Title: Homo sapiens PDCD11 (Protein RRP5 homolog) (entries 1 to 292 of 877)

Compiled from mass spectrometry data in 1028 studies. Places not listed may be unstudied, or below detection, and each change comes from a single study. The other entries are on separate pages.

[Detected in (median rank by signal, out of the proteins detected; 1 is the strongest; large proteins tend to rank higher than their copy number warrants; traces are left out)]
- NCI-H929 cells | #84 of 8500 (1 study)
- 1BR3-hTERT cells | #98 of 7400 (1 study)
- JJN-3 cells | #120 of 8400 (1 study)
- TEX cells | #120 of 6800 (1 study)
- SNU-C5 cells (Homo sapiens with Escherichia coli) | #150 of 9100 (1 study)
- MEL202 R625G-DEG cells | #150 of 7900 (1 study)
- RC-K8 cells | #160 of 7800 (1 study)
- SNU-C5 cells | #170 of 8000 (1 study)
- naive pluripotent stem cells | #120 of 4300 (1 study)
- D283 Med cells | #190 of 9600 (1 study)
- T2 cells | #150 of 4700 (1 study)
- MCF7 and T47D cells | #190 of 7400 (1 study)
- fibroblasts (Homo sapiens with Human betaherpesvirus 5) | #180 of 6900 (1 study)
- KYSE-270 cells | #210 of 8300 (1 study)
- NCI-H1568 cells | #200 of 7200 (1 study)
- OCI-Ly1 cells | #210 of 7900 (1 study)
- embryonic stem cells | #200 of 7100 (6 studies, 110 to 1900)
- K029A cells | #200 of 6600 (1 study)
- embryoid bodies | #220 of 7200 (1 study)
- THP-1 macrophages (Homo sapiens with Vaccinia virus) | #220 of 7200 (1 study)
- HaCaT cells (Homo sapiens with Human alphaherpesvirus 1) | #200 of 5800 (1 study)
- cultured breast cell line | #220 of 6900 (1 study)
- N/TERT-1 keratinocytes | #220 of 6900 (1 study)
- A549 cells (Homo sapiens with Human adenovirus C serotype 5) | #200 of 5600 (1 study)
- LM2 cells | #230 of 7400 (1 study)
- cancer cell lines | #240 of 6900 (2 studies, 230 to 250)
- ovarian clear cell carcinoma cells | #230 of 6100 (1 study)
- renal proximal tubular epithelial cells (Homo sapiens with BK polyomavirus) | #260 of 7500 (1 study)
- urothelial tumoroids | #190 of 3800 (1 study)
- TIG-3 cells | #260 of 6700 (1 study)
- stem cell-derived cerebral organoids | #240 of 5600 (1 study)
- NALM-6 cells | #280 of 8100 (1 study)
- renal proximal tubular epithelial cells | #280 of 7500 (1 study)
- acute myeloid leukemia cells | #210 of 4300 (1 study)
- proximal tubular epithelial cells | #270 of 6400 (1 study)
- 293T cells (Homo sapiens with Severe acute respiratory syndrome coronavirus 2) | #290 of 7600 (1 study)
- Huh7 cells (Homo sapiens with MERS coronavirus) | #280 of 6900 (1 study)
- urothelial cells | #290 of 7500 (1 study)
- HFFF-TERT fibroblasts (Homo sapiens with Human betaherpesvirus 5) | #290 of 7000 (2 studies, 270 to 300)
- urothelial cells (Homo sapiens with BK polyomavirus) | #300 of 7500 (1 study)
- giant cell tumor of bone cells | #300 of 7000 (1 study)
- KBM-7 cells | #310 of 7500 (1 study)
- GP2d cells | #280 of 6200 (1 study)
- MDA-MB-231-LM2 cells | #280 of 5600 (1 study)
- cervical squamous cell carcinoma cells | #300 of 6300 (1 study)
- iPS cells | #220 of 3400 (5 studies, 190 to 1400)
- HFFF2 cells (Homo sapiens with Human betaherpesvirus 5) | #330 of 6800 (1 study)
- RCC4 cells | #340 of 6300 (1 study)
- fibroblasts (Homo sapiens with human cytomegalovirus) | #350 of 6600 (1 study)
- CHP-212 cells | #190 of 1900 (1 study)
- SNU-423 cells | #370 of 6600 (1 study)
- Burkitt lymphoma tumor | #320 of 4900 (1 study)
- iPSC-derived neuronal cells | #400 of 7600 (1 study)
- cultured cancer cells | #430 of 8300 (1 study)
- iPSC-derived cardiac cells | #390 of 6800 (1 study)
- OV231 cells | #400 of 7200 (1 study)
- low-grade serous ovarian cancer cells | #280 of 3400 (1 study)
- HFFF-TERT fibroblasts (Homo sapiens with human cytomegalovirus) | #370 of 5800 (1 study)
- LS180 cells | #520 of 11000 (1 study)
- Flp-In T-REx 293 cells | #460 of 8300 (1 study)
- prostate tumor orthograft (Homo sapiens with Mus musculus) | #280 of 3000 (1 study)
- SU.86.86 cells | #460 of 7900 (1 study)
- U1 cells (Homo sapiens with Human immunodeficiency virus 1) | #420 of 6400 (1 study)
- iPSC-derived neural cells | #480 of 8300 (1 study)
- 1321N1 cells | #560 of 11000 (1 study)
- Hep3B2.1-7 cells | #440 of 6600 (1 study)
- HCCLM3 cells | #420 of 5800 (1 study)
- PSN1 cells | #520 of 8900 (1 study)
- MDA-MB-435 cells | #250 of 2000 (1 study)
- A549-hACE2 cells (Homo sapiens with Severe acute respiratory syndrome coronavirus 2) | #470 of 6700 (1 study)
- mesangial cells | #480 of 6800 (1 study)
- SK-N-BE(2) cells (Homo sapiens with Human alphaherpesvirus 3) | #430 of 5600 (1 study)
- fibroblasts (Homo sapiens with Murine respirovirus) | #500 of 7300 (1 study)
- kidney tubular epithelial cells | #580 of 9200 (1 study)
- PLB-985 cells | #460 of 5900 (1 study)
- osteosarcoma cells | #510 of 7100 (1 study)
- A549-hACE2 cells | #510 of 6700 (1 study)
- 293T cells | #460 of 5400 (2 studies, 280 to 640)
- JeKo-1 cells | #470 of 5500 (1 study)
- iPSC-derived midbrain progenitor cells | #520 of 6700 (1 study)
- Huh7 cells (Homo sapiens with SARS coronavirus) | #510 of 6500 (1 study)
- PEO1 cells | #510 of 6300 (1 study)
- tumor pericytes | #490 of 5600 (1 study)
- KM12L4a cells | #500 of 5600 (1 study)
- induced pluripotent stem cells | #570 of 7200 (19 studies, middle half 310 to 1100)
- SD-1 cells | #510 of 5700 (1 study)
- Panc 10.05 cells | #500 of 5500 (1 study)
- KMS-34 cells | #470 of 4700 (1 study)
- OMM2.3 cells | #390 of 3300 (1 study)
- SCaBER cells | #510 of 5400 (1 study)
- SW480 and SW620 cells | #420 of 3700 (1 study)
- KG-1 cells | #540 of 6000 (1 study)
- A549 cells (Homo sapiens with Influenza A virus) | #590 of 7100 (4 studies, 240 to 2200)
- A673 cells | #540 of 5900 (2 studies, 250 to 840)
- Ewing sarcoma xenograft tumors (Homo sapiens with Mus musculus) | #530 of 5600 (1 study)
- RMG-1 cells | #360 of 2500 (1 study)
- HL-60 cells | #490 of 4600 (6 studies, 180 to 1500)
- RH36 cells | #480 of 4300 (1 study)
- SIG-M5 cells | #560 of 5800 (1 study)
- ME-1 cells | #560 of 5800 (1 study)
- RKO cells | #540 of 5200 (9 studies, middle half 410 to 690)
- U937 cells | #550 of 5400 (6 studies, 150 to 1000)
- foreskin fibroblasts | #650 of 7200 (1 study)
- MIA PaCa-2 cells | #600 of 6100 (9 studies, middle half 350 to 1500)
- Caco-2 cells (Homo sapiens with Severe acute respiratory syndrome coronavirus 2) | #550 of 5100 (4 studies, 450 to 870)
- BT-20 cells | #700 of 8100 (1 study)
- HPAC cells | #620 of 6100 (1 study)
- HFFF-TERT fibroblasts | #660 of 6900 (2 studies, 570 to 760)
- urothelial tumor cells | #500 of 3700 (1 study)
- prostate cancer cells | #680 of 7100 (3 studies, 530 to 1700)
- HCT116 cells | #590 of 5300 (33 studies, middle half 430 to 1100)
- gastric cancer cell lines | #710 of 7500 (1 study)
- KM12 cells | #610 of 5500 (2 studies, 600 to 610)
- KG-1a cells | #640 of 6000 (1 study)
- SF188 cells | #440 of 2800 (1 study)
- MM6 cells | #650 of 5900 (1 study)
- RS4;11 cells | #650 of 5800 (1 study)
- HFFF-TERT fibroblasts (Homo sapiens with Vaccinia virus) | #710 of 6900 (2 studies, 620 to 810)
- EOL-1 cells | #660 of 5900 (1 study)
- U2OS cells | #610 of 5000 (19 studies, middle half 370 to 1700)
- SKM-1 cells | #670 of 6000 (1 study)
- HFFF2 cells | #720 of 6700 (1 study)
- LNCaP AI cells | #720 of 6700 (1 study)
- HEL92.1.7 cells | #670 of 5800 (1 study)
- MDA-MB-468 cells | #690 of 6200 (4 studies, 320 to 920)
- pancreatic cancer cells | #700 of 6300 (3 studies, 170 to 1100)
- Huh7 cells (Homo sapiens with Severe acute respiratory syndrome coronavirus 2) | #680 of 5900 (2 studies, 270 to 1100)
- CD34+ hematopoietic stem/progenitor cells | #740 of 7000 (1 study)
- HPNE cells | #630 of 4900 (1 study)
- T-ALL cells | #780 of 7500 (1 study)
- LS1034 cells | #800 of 7900 (1 study)
- ERα-CALUX cells | #630 of 4700 (1 study)
- HepAD38 cells | #610 of 4400 (1 study)
- ML-2 cells | #700 of 5800 (1 study)
- SUM159PT cells | #690 of 5600 (6 studies, 220 to 1700)
- hTERT RPE-1 cells | #780 of 7100 (3 studies, 280 to 3100)
- A549 cells (Homo sapiens with Influenza B virus) | #690 of 5300 (1 study)
- A549-ACE2 cells | #710 of 5700 (3 studies, 520 to 1800)
- OCI-AML2 cells | #690 of 5200 (2 studies, 620 to 770)
- HD-MB03 cells | #630 of 4300 (2 studies, 250 to 1000)
- SCC13 cells | #640 of 4400 (1 study)
- MCF7-TR cells | #550 of 3100 (1 study)
- A549-ACE2 cells (Homo sapiens with Severe acute respiratory syndrome coronavirus 2) | #750 of 5700 (3 studies, 550 to 1900)
- low-grade serous ovarian carcinoma cell lines | #740 of 5500 (1 study)
- LUHMES cells | #690 of 4700 (2 studies, 450 to 930)
- Expi293F cells | #590 of 3400 (1 study)
- CHME3 cells | #620 of 3800 (1 study)
- KCNR cells | #950 of 8700 (1 study)
- SEM cells | #920 of 8100 (1 study)
- OV81.2 cells | #860 of 7200 (1 study)
- liver sinusoidal endothelial cells | #850 of 6800 (1 study)
- SK-MEL-147 cells | #920 of 8000 (1 study)
- OVCAR-8 cells | #820 of 6300 (2 studies, 360 to 1300)
- SK-MEL-28 cells | #860 of 7000 (2 studies, 810 to 920)
- SW1990 cells | #870 of 7000 (1 study)
- ChiPS4 cells | #640 of 3900 (1 study)
- 451Lu cells | #660 of 4000 (1 study)
- SK-N-SH cells (Homo sapiens with Severe acute respiratory syndrome coronavirus 2) | #710 of 4600 (1 study)
- AMO-1 cells | #660 of 3900 (2 studies, 400 to 920)
- OCI-AML5 cells | #800 of 5900 (1 study)
- TT cells | #950 of 8100 (1 study)
- MCF10A cells | #790 of 5600 (9 studies, middle half 600 to 1200)
- Patu-T cells | #560 of 2800 (1 study)
- T-REx-293 cells | #890 of 7100 (2 studies, 600 to 1200)
- Mono-Mac-6 cells | #830 of 6000 (1 study)
- bone marrow plasma cells | #830 of 5900 (1 study)
- SET-2 cells | #830 of 5900 (1 study)
- pluripotent stem cells | #820 of 5600 (1 study)
- Hs 578T cells | #820 of 5600 (2 studies, 520 to 1100)
- LNCaP cells | #770 of 5000 (8 studies, middle half 700 to 900)
- HEK293T cells (Homo sapiens with Severe acute respiratory syndrome coronavirus 2) | #800 of 5200 (1 study)
- OCI-AML3 cells | #730 of 4300 (3 studies, 540 to 1300)
- iPSC-derived myoblasts | #850 of 5700 (1 study)
- B cells | #780 of 4900 (2 studies, 220 to 1300)
- mesenchymal stem cells | #940 of 6900 (2 studies, 560 to 1300)
- PL-21 cells | #870 of 5700 (1 study)
- COR-L24 cells | #1100 of 8500 (1 study)
- hESC-derived organoids | #970 of 7200 (1 study)
- Caco-2 cells | #890 of 6000 (4 studies, 590 to 1600)
- UT-7 cells | #900 of 5900 (1 study)
- HMC3 cells | #1100 of 8100 (2 studies, 940 to 1200)
- HEK293T cells | #880 of 5400 (43 studies, middle half 590 to 1500)
- osteoblasts | #1000 of 7100 (1 study)
- OVCAR-3 cells | #1100 of 8700 (2 studies, 640 to 1600)
- testis | #920 of 5700 (1 study)
- BLM cells | #1100 of 7700 (1 study)
- MD55A3 cells | #1100 of 7700 (1 study)
- lentoid bodies | #1100 of 8700 (1 study)
- trophectoderm-like cells | #1100 of 8600 (1 study)
- MO3.13 cells | #510 of 1700 (3 studies, 130 to 600)
- NB4 cells | #860 of 4900 (2 studies, 600 to 1100)
- RD cells | #1100 of 7700 (2 studies, 430 to 1700)
- fibroblasts | #1000 of 6800 (5 studies, 390 to 2700)
- C1R cells | #600 of 2200 (1 study)
- OE33 cells | #850 of 4600 (2 studies, 450 to 1300)
- tumor | #1000 of 6200 (1 study)
- Panc-1 cells | #1000 of 6200 (6 studies, 220 to 1800)
- HAP1 cells | #1100 of 7000 (12 studies, middle half 310 to 1600)
- CD4+CCR6+ T cells | #900 of 5000 (1 study)
- VL-17A cells | #1000 of 6100 (1 study)
- SH-SY5Y cells | #1100 of 7100 (15 studies, middle half 650 to 1700)
- dermal microvascular endothelial cells | #1100 of 6700 (2 studies, 540 to 1600)
- H9 embryonic stem cells | #880 of 4600 (1 study)
- HFF-1 cells (Homo sapiens with Human betaherpesvirus 5) | #930 of 5100 (1 study)
- A549 cells (Homo sapiens with Severe acute respiratory syndrome coronavirus 2) | #840 of 4100 (4 studies, 520 to 2200)
- RPMI-8226 cells | #1000 of 6200 (2 studies, 460 to 1600)
- MAST109 cells | #1200 of 8700 (1 study)
- HT-1080 cells | #940 of 5000 (5 studies, 340 to 2200)
- midbrain organoids | #1100 of 6300 (1 study)
- valve interstitial cells | #1200 of 7600 (1 study)
- neuroblastoma cells | #690 of 2700 (2 studies, 420 to 970)
- peripheral blood leukemia cells | #1000 of 5600 (3 studies, 890 to 1000)
- A549 cells | #1100 of 6200 (27 studies, middle half 600 to 1600)
- SW1463 cells | #1300 of 8600 (1 study)
- peripheral blood AML blasts | #1000 of 5500 (1 study)
- head and neck squamous cell carcinoma tumor | #1300 of 9200 (1 study)
- pericytes | #1100 of 6500 (1 study)
- BxPC-3 cells | #800 of 3400 (2 studies, 790 to 810)
- 22Rv1 cells | #1000 of 5100 (8 studies, middle half 720 to 1400)
- N/TERT keratinocytes | #960 of 4700 (1 study)
- HepG2 cells | #1100 of 5800 (21 studies, middle half 840 to 1900)
- BJ-5ta cells | #1100 of 6400 (1 study)
- NCI-H1975 cells | #1100 of 5500 (2 studies, 960 to 1100)
- MUTZ-3 cells | #920 of 4200 (1 study)
- astrocytes (Homo sapiens with Human immunodeficiency virus 1 with Severe acute respiratory syndrome coronavirus 2) | #1100 of 5600 (1 study)
- MCF7 cells | #1100 of 5400 (25 studies, middle half 770 to 2000)
- RD cells (Homo sapiens with Enterovirus A71) | #740 of 2600 (1 study)
- GAMG cells | #1200 of 7000 (2 studies, 1100 to 1300)
- WM239A cells | #1200 of 7200 (1 study)
- SUIT-2.028 cells | #610 of 1700 (1 study)
- U-87 MG cells | #1300 of 7400 (3 studies, 950 to 2000)
- HBEC3-KT cells | #1000 of 4600 (1 study)
- MM.1S cells | #1100 of 5600 (8 studies, middle half 820 to 1900)
- OCI cells | #790 of 2900 (1 study)
- NB1 cells | #1400 of 8300 (2 studies, 330 to 2400)
- astrocytes | #1100 of 5600 (1 study)
- MRC-5 cells | #880 of 3500 (1 study)
- 2102Ep cells | #840 of 3200 (1 study)
- SKOV3-IP1 cells | #1200 of 6300 (1 study)
- OKF6/TERT1 cells | #960 of 4100 (1 study)
- endothelial cells | #770 of 2700 (2 studies, 670 to 870)
- WM-266-4 cells | #740 of 2500 (1 study)
- iPSC-derived astrocytes (Homo sapiens with JC polyomavirus) | #1300 of 7600 (1 study)
- astrocytes (Homo sapiens with Severe acute respiratory syndrome coronavirus 2) | #1100 of 5600 (1 study)
- pleura | #1100 of 5500 (1 study)
- Ewing sarcoma cells | #1300 of 7300 (1 study)
- Kasumi-1 cells | #1000 of 4500 (3 studies, 420 to 1500)
- HaCaT cells | #1200 of 5800 (5 studies, 190 to 2200)
- CD4+ T cells | #1300 of 7700 (3 studies, 500 to 1400)
- UM-UC-3 cells | #990 of 4100 (2 studies, 670 to 1300)
- NBL-S cells | #960 of 3900 (1 study)
- retinal pigment epithelium | #1300 of 7100 (1 study)
- BT-549 cells | #1200 of 5900 (4 studies, 390 to 1500)
- Mast97 cells | #1500 of 8700 (1 study)
- luminal progenitor cells | #1200 of 5800 (1 study)
- MEG-01 cells | #1300 of 7300 (2 studies, 1100 to 1500)
- CHLA-266 cells | #830 of 2700 (1 study)
- bone marrow mesenchymal stem cells | #1200 of 5500 (2 studies, 470 to 1900)
- hepatic stellate cells | #1300 of 6400 (1 study)
- A375 cells | #1200 of 6000 (13 studies, middle half 570 to 1400)
- organotypic epidermis | #1300 of 6700 (1 study)
- MOLM-13 cells | #1100 of 4800 (4 studies, 660 to 1900)
- Huh7 cells | #1400 of 7200 (11 studies, middle half 900 to 1500)
- T24 cells | #1400 of 7700 (2 studies, 200 to 2600)
- Calu-3 cells (Homo sapiens with Severe acute respiratory syndrome coronavirus 2) | #1400 of 7400 (4 studies, 350 to 2800)
- MelJuSo cells | #1200 of 5000 (2 studies, 560 to 1700)
- pericytes (Homo sapiens with Human immunodeficiency virus 1 with Severe acute respiratory syndrome coronavirus 2) | #1300 of 6500 (1 study)
- iPSC-derived cardiomyocytes | #1300 of 6100 (6 studies, 770 to 3600)
- embryo | #560 of 1200 (1 study)
- THP-1 cells (Homo sapiens with Semliki Forest virus) | #1100 of 4900 (1 study)
- PNT1A cells | #1200 of 5300 (1 study)
- pericytes (Homo sapiens with Severe acute respiratory syndrome coronavirus 2) | #1300 of 6500 (1 study)
- Ishikawa cells | #1400 of 6800 (1 study)
- colorectal cancer organoids | #1300 of 6300 (2 studies, 170 to 2400)
- CD34+ bone marrow cells | #1100 of 4100 (1 study)
- naive T cells | #1200 of 5400 (1 study)
- BE(2)-C cells | #1200 of 5400 (2 studies, 1100 to 1400)
- HMy2.C1R cells | #1500 of 7700 (1 study)
- PC-3 cells | #1300 of 5800 (10 studies, middle half 940 to 1600)
- AC16 cells (Homo sapiens with Severe acute respiratory syndrome coronavirus 2) | #1100 of 4400 (1 study)
- bone marrow mesenchymal progenitor cells | #990 of 3500 (1 study)
- HEK293 cells | #1300 of 6000 (45 studies, middle half 760 to 1700)
- A-498 cells | #1300 of 5300 (2 studies, 570 to 2000)
- K562 cells | #1400 of 6200 (20 studies, middle half 660 to 1700)
- enteroids | #1400 of 6300 (1 study)
- MDA-MB-231 cells | #1200 of 4900 (28 studies, middle half 960 to 1600)
- synovial membrane | #1500 of 7000 (1 study)
- PC-3 and PC-3M cells | #900 of 2600 (1 study)
- iPSC-derived cardioids | #1200 of 4600 (1 study)
- WPMY-1 cells | #980 of 3100 (1 study)
- THP-1 cells | #1300 of 5000 (16 studies, middle half 770 to 1700)
- placenta barrier model | #1500 of 7000 (1 study)